Dmel\CG13117 (GEO07195p1), Drosophila melanogaster

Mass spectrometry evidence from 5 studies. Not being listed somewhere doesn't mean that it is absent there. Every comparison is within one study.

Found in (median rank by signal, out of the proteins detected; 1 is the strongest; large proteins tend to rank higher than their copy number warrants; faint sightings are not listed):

• head [#2700 of 5300 (1 study)]
• S2R+ cells [#2600 of 4200 (1 study)]
• prepupa [#4400 of 6900 (1 study)]

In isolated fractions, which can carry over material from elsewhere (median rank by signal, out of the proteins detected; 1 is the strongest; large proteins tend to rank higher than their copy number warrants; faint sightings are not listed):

• L2-4 cells, chromatin [#4 of 3400 (1 study)]
• L2-4 cells, final pellet [#22 of 3300 (1 study)]

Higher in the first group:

• whole third instar Drosophila melanogaster larvae; POLγ exonuclease-deficient mtDNA mutator vs tamas wild-type control: 2.6× (n=4)

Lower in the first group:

• whole third instar Drosophila melanogaster larvae; heterozygous atg2 mutation vs mtDNA mutator alone: 1.9× (n=4)
• whole third instar Drosophila melanogaster larvae; heterozygous dilp1 mutation vs mtDNA mutator alone: 1.8× (n=4)
• whole third instar Drosophila melanogaster larvae; heterozygous tim14 mutation vs mtDNA mutator alone: 1.8× (n=4)
• Drosophila S2R+ cells; Fl(2)d knockdown vs lacZ control knockdown: 1.9× (n=4)
• Drosophila S2R+ cells; Virilizer knockdown vs lacZ control knockdown: 2.2× (n=4)